Title: Homo sapiens FAM20B Glycosaminoglycan xylosylkinase (entries 1 to 197 of 395)

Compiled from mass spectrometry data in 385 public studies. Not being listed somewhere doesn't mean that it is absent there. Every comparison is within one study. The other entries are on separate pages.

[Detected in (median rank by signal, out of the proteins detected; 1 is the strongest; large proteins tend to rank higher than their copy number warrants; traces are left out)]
- mammary xenograft tumor (Homo sapiens with Mus musculus) | no. 1500 of 8100 (1 study)
- OECM-1 cells | no. 1500 of 6700 (1 study)
- cerebrospinal fluid | no. 830 of 1300 (5 studies, 620 to 1000)
- placenta barrier model | no. 2100 of 7000 (1 study)
- colorectal cancer organoid cells | no. 1400 of 3000 (1 study)
- TT cells | no. 2300 of 8100 (1 study)
- Flp-In T-REx 293 cells | no. 2400 of 8300 (1 study)
- OV231 cells | no. 2300 of 7200 (1 study)
- articular chondrocytes | no. 2400 of 7200 (1 study)
- A549 cells (Homo sapiens with Influenza A virus) | no. 2600 of 8600 (1 study)
- prostate cancer organoids | no. 2500 of 7100 (1 study)
- pancreatic cancer cells | no. 2300 of 5900 (2 studies, 2000 to 2600)
- soleus muscle | no. 2300 of 5800 (1 study)
- H4 cells | no. 2200 of 5100 (1 study)
- HPAC cells | no. 2400 of 6100 (1 study)
- CD4+ T cells | no. 2700 of 7700 (1 study)
- K562 cells | no. 2700 of 7300 (11 studies, middle half 2300 to 3500)
- glioblastoma stem cells | no. 1600 of 2500 (1 study)
- IMR-90 cells | no. 2800 of 7500 (1 study)
- pancreatic islets | no. 2700 of 6900 (1 study)
- temporal artery | no. 2100 of 4200 (1 study)
- COR-L24 cells | no. 3000 of 8500 (1 study)
- bile duct | no. 2200 of 4600 (1 study)
- SU.86.86 cells | no. 2900 of 7900 (1 study)
- WaGa cells (Homo sapiens with Merkel cell polyomavirus) | no. 2200 of 4200 (1 study)
- cancer-associated fibroblasts | no. 2700 of 6400 (1 study)
- pancreas | no. 2500 of 5400 (2 studies, 2100 to 2900)
- KURAMOCHI cells | no. 2500 of 5100 (1 study)
- MKL-1 cells (Homo sapiens with Merkel cell polyomavirus) | no. 2200 of 3900 (1 study)
- H460 cells | no. 2800 of 6500 (1 study)
- pancreatic neuroendocrine neoplasm | no. 3000 of 7000 (1 study)
- pancreatic duct-like organoids | no. 2200 of 3900 (1 study)
- NB1 cells | no. 3300 of 8300 (2 studies, 3000 to 3600)
- KM12SM cells | no. 3000 of 6700 (1 study)
- granulosa cells | no. 2500 of 4600 (3 studies, 2200 to 3100)
- occipital artery | no. 2400 of 4200 (1 study)
- proximal tubular epithelial cells | no. 2900 of 6400 (1 study)
- MelJuSo cells | no. 3000 of 6700 (1 study)
- induced hepatocytes | no. 2800 of 5900 (1 study)
- Merkel cell carcinoma xenograft tumor (Homo sapiens with Mus musculus) | no. 3800 of 11000 (1 study)
- KYSE-270 cells | no. 3400 of 8300 (1 study)
- A673 cells | no. 2900 of 5900 (2 studies, 2800 to 2900)
- BT-549 cells | no. 3200 of 7200 (2 studies, 3100 to 3300)
- urothelial cells | no. 3300 of 7500 (1 study)
- iPSC-derived cardioids | no. 2600 of 4600 (1 study)
- NIH:OVCAR-3 cells | no. 2700 of 4900 (1 study)
- kidney | no. 3200 of 6400 (1 study)
- Calu-3 cells | no. 3400 of 7400 (2 studies, 2800 to 4100)
- ERα-CALUX cells | no. 2700 of 4700 (1 study)
- cholangiocytes | no. 3400 of 7500 (1 study)
- PeTa cells | no. 2400 of 3700 (1 study)
- iPSC-derived neurons | no. 3600 of 8200 (2 studies, 3000 to 4200)
- SK-BR-3 cells | no. 3000 of 5600 (1 study)
- ovarian clear cell carcinoma cells | no. 3100 of 6100 (1 study)
- MDA-MB-468 cells | no. 3600 of 8200 (2 studies, 3100 to 4200)
- valve interstitial cells | no. 3500 of 7600 (1 study)
- DAOY cells | no. 3400 of 7000 (1 study)
- peripheral blood leukocytes | no. 2600 of 4100 (1 study)
- cancer cell lines | no. 3300 of 6600 (1 study)
- skin tumor | no. 3300 of 6500 (1 study)
- 22Rv1 cells | no. 3100 of 6000 (5 studies, 2600 to 3700)
- hepatic stellate cells | no. 3300 of 6400 (1 study)
- N/TERT-1 keratinocytes | no. 3400 of 6900 (1 study)
- THP-1 cells | no. 3000 of 5400 (4 studies, 2500 to 3400)
- OVCAR-3 cells | no. 3800 of 8700 (2 studies, 3100 to 4600)
- A2780 cells | no. 3600 of 7600 (2 studies)
- T-REx-293 cells | no. 3900 of 8900 (1 study)
- 2-cell embryo | no. 3200 of 6100 (1 study)
- A549 cells (Homo sapiens with Human adenovirus C serotype 5) | no. 3100 of 5600 (1 study)
- urothelial cells (Homo sapiens with BK polyomavirus) | no. 3600 of 7500 (1 study)
- SCaBER cells | no. 3100 of 5400 (1 study)
- pheochromocytoma cells | no. 2500 of 3600 (1 study)
- T47D cells | no. 3200 of 5700 (4 studies, 2700 to 3800)
- pericytes | no. 3400 of 6500 (1 study)
- HaCaT cells | no. 3900 of 8400 (3 studies, 3900 to 4700)
- KM12C cells | no. 3500 of 6800 (1 study)
- HL-60 cells | no. 3100 of 5500 (2 studies, 2700 to 3600)
- MCF10A cells | no. 3600 of 7200 (5 studies, 3000 to 4500)
- HT-1080 cells | no. 3900 of 8500 (2 studies, 3600 to 4300)
- NCI-H660 cells | no. 4100 of 9500 (1 study)
- diffuse intrinsic pontine glioma cells | no. 2600 of 3800 (1 study)
- ARPE-19 cells | no. 3900 of 8300 (1 study)
- MDA-MB-415 cells | no. 2700 of 4000 (1 study)
- LX-2 cells | no. 3700 of 7300 (2 studies, 2900 to 4400)
- SH-SY5Y cells | no. 3800 of 8000 (8 studies, middle half 3500 to 4200)
- trophectoderm-like cells | no. 4000 of 8600 (1 study)
- JHOC-5 cells | no. 3600 of 6900 (2 studies)
- craniopharyngioma | no. 3100 of 5300 (1 study)
- metastatic pancreatic ductal adenocarcinoma tumor | no. 3600 of 7000 (1 study)
- LNCaP cells | no. 3500 of 6600 (3 studies, 3000 to 5400)
- exocrine pancreas | no. 3300 of 5800 (2 studies, 2900 to 3700)
- prostate cancer cells | no. 4300 of 9600 (1 study)
- iPSC-derived midbrain dopaminergic neurons | no. 3600 of 6800 (2 studies, 3300 to 3900)
- TEX cells | no. 3600 of 6800 (1 study)
- A375 cells | no. 3700 of 7100 (6 studies, 2700 to 4300)
- organotypic epidermis | no. 3600 of 6700 (1 study)
- Calu-3 cells (Homo sapiens with Severe acute respiratory syndrome coronavirus 2) | no. 3800 of 7400 (3 studies, 2800 to 4300)
- patient-derived tumoroids | no. 3600 of 6600 (1 study)
- iPSC-derived midbrain progenitor cells | no. 3600 of 6700 (1 study)
- MCF-7 cells | no. 3800 of 7200 (13 studies, middle half 3700 to 4000)
- SK-MEL-28 cells | no. 4700 of 11000 (1 study)
- mesangial cells | no. 3700 of 6800 (1 study)
- SUM159PT cells | no. 3500 of 6000 (2 studies, 3300 to 3600)
- IGROV1 cells | no. 3200 of 5200 (1 study)
- LS1034 cells | no. 4000 of 7900 (1 study)
- breast tumor | no. 3700 of 6700 (1 study)
- fibroblasts | no. 3900 of 7600 (1 study)
- BE(2)-C cells | no. 3900 of 7400 (1 study)
- exocrine pancreas parenchyma | no. 3500 of 5900 (1 study)
- neural stem cells | no. 4200 of 8400 (2 studies, 3900 to 4400)
- HMy2.C1R cells | no. 4000 of 7700 (1 study)
- OVSAHO cells | no. 3200 of 5000 (1 study)
- QBI-293 cells | no. 3800 of 7000 (1 study)
- HepG2 cells | no. 4000 of 7800 (9 studies, middle half 3700 to 4500)
- PEO1 cells | no. 3600 of 6300 (1 study)
- MCF7 and T47D cells | no. 3900 of 7400 (1 study)
- neural progenitor cells | no. 3900 of 7300 (3 studies, 3500 to 4900)
- BT-20 cells | no. 4100 of 8100 (1 study)
- iPSC-derived cardiomyocytes | no. 4300 of 8600 (2 studies, 3300 to 5200)
- THP-1 macrophages | no. 3400 of 5500 (3 studies, 3400 to 3700)
- midbrain organoids | no. 3700 of 6300 (1 study)
- U-87 MG cells | no. 4100 of 7900 (2 studies, 4100 to 4200)
- HEK293T cells (Homo sapiens with Severe acute respiratory syndrome coronavirus 2) | no. 3400 of 5200 (1 study)
- Capan-2 cells | no. 3300 of 4900 (1 study)
- MDA-MB-231 cells | no. 4300 of 8500 (6 studies, 3600 to 5800)
- HUVEC | no. 4300 of 8500 (3 studies, 4100 to 5900)
- Ramos cells | no. 3900 of 6800 (1 study)
- A375R cells | no. 3500 of 5600 (1 study)
- pericytes (Homo sapiens with Human immunodeficiency virus 1 with Severe acute respiratory syndrome coronavirus 2) | no. 3800 of 6500 (1 study)
- astrocytes | no. 3500 of 5600 (1 study)
- iPSC-derived cortical neurons | no. 3200 of 4600 (1 study)
- BT-474 cells | no. 3600 of 5600 (3 studies, 3300 to 5000)
- monocyte-derived macrophages | no. 3800 of 6300 (2 studies, 3700 to 3900)
- neurons | no. 3600 of 5800 (1 study)
- leukemic stem/progenitor cells | no. 4200 of 7800 (1 study)
- MDA-MB-231-LM2 cells | no. 3600 of 5600 (1 study)
- HCCLM3 cells | no. 3700 of 5800 (1 study)
- pericytes (Homo sapiens with Severe acute respiratory syndrome coronavirus 2) | no. 3900 of 6500 (1 study)
- MOLM-13 cells | no. 4200 of 7600 (2 studies, 3700 to 4700)
- iPSC-derived neural cells | no. 4400 of 8300 (1 study)
- HEL92.1.7 cells | no. 3700 of 5800 (1 study)
- induced pluripotent stem cells | no. 4300 of 7900 (10 studies, middle half 4000 to 4700)
- intestinal epithelial cell monolayers | no. 3600 of 5500 (1 study)
- induced neurons | no. 4300 of 7600 (3 studies, 1500 to 4800)
- RKO cells | no. 4200 of 7300 (3 studies, 4100 to 4200)
- Huh7 cells (Homo sapiens with MERS coronavirus) | no. 4000 of 6900 (1 study)
- 1321N1 cells | no. 5100 of 11000 (1 study)
- HaCaT cells (Homo sapiens with Human alphaherpesvirus 1) | no. 3700 of 5800 (1 study)
- OE33 cells | no. 3600 of 5500 (1 study)
- pelvis bone marrow | no. 3600 of 5500 (1 study)
- PNT1A cells | no. 3600 of 5300 (1 study)
- embryoid bodies | no. 4800 of 9500 (1 study)
- HCT116 cells | no. 4200 of 7300 (6 studies, 3800 to 5200)
- U2OS cells | no. 4200 of 7400 (7 studies, 2200 to 4800)
- A549-hACE2 cells | no. 4000 of 6700 (1 study)
- jejunal enterocytes | no. 3900 of 6200 (1 study)
- double-positive cells | no. 3700 of 5800 (1 study)
- OV81.2 cells | no. 4200 of 7200 (1 study)
- A549-hACE2 cells (Homo sapiens with Severe acute respiratory syndrome coronavirus 2) | no. 4100 of 6700 (1 study)
- jejunal mucosa | no. 4000 of 6400 (1 study)
- K029A cells | no. 4000 of 6600 (1 study)
- MRC-5 cells | no. 3800 of 5900 (1 study)
- cortical organoids | no. 3900 of 6100 (1 study)
- peripheral blood leukemia cells | no. 3700 of 5600 (3 studies, 3500 to 3900)
- AML cells | no. 4000 of 6300 (2 studies, 3900 to 4000)
- A549-ACE2 cells (Homo sapiens with Severe acute respiratory syndrome coronavirus 2) | no. 4000 of 6300 (1 study)
- MRC-5 cells (Homo sapiens with Simian adenovirus Y25 with Severe acute respiratory syndrome coronavirus 2) | no. 3800 of 5900 (1 study)
- A549-ACE2 cells | no. 4000 of 6300 (1 study)
- enteroids | no. 4000 of 6300 (1 study)
- LPS141 cells | no. 4100 of 6600 (1 study)
- Huh7 cells | no. 4400 of 7900 (6 studies, 3600 to 6300)
- astrocytes (Homo sapiens with Human immunodeficiency virus 1 with Severe acute respiratory syndrome coronavirus 2) | no. 3700 of 5600 (1 study)
- HEK293 Flp-In cells | no. 4600 of 8400 (1 study)
- iPSC-derived macrophages | no. 4800 of 9100 (1 study)
- DKFZ-BT66 cells | no. 3800 of 5700 (1 study)
- liver sinusoidal endothelial cells | no. 4200 of 6800 (1 study)
- Huh7 cells (Homo sapiens with SARS coronavirus) | no. 4100 of 6500 (1 study)
- MFM223 and MDA-MB-231 cells | no. 4200 of 6900 (1 study)
- renal proximal tubular epithelial cells | no. 4400 of 7500 (1 study)
- iPSC-derived astrocytes | no. 4200 of 6900 (2 studies, 3800 to 4600)
- iPSC-derived myoblasts | no. 3800 of 5700 (1 study)
- Hs 578T cells | no. 3800 of 5600 (2 studies, 3600 to 4000)
- renal proximal tubular epithelial cells (Homo sapiens with BK polyomavirus) | no. 4400 of 7500 (1 study)
- SK-N-BE(2) cells | no. 4400 of 7600 (1 study)
- thoracic aorta | no. 4200 of 6800 (1 study)
- astrocytes (Homo sapiens with Severe acute respiratory syndrome coronavirus 2) | no. 3800 of 5600 (1 study)
- ML-2 cells | no. 3900 of 5800 (1 study)
- HT-29 cells | no. 4900 of 9100 (3 studies, 4600 to 5000)
- lymphoma cell lines | no. 4900 of 9100 (1 study)
- SW480 cells | no. 4300 of 6900 (5 studies, 4000 to 5000)
- iPSC-derived neuronal cells | no. 4500 of 7600 (1 study)
- dermal fibroblasts | no. 3900 of 5800 (5 studies, 660 to 4100)
- MIA PaCa-2 cells | no. 4200 of 6800 (3 studies, 4100 to 4800)
- HEK293 cells | no. 4400 of 7400 (20 studies, middle half 3800 to 4900)
- HEL cells | no. 3800 of 5500 (1 study)
- H441 cells | no. 4500 of 7600 (3 studies, 2100 to 4500)
- iPSC-derived dopaminergic neurons | no. 4900 of 8800 (1 study)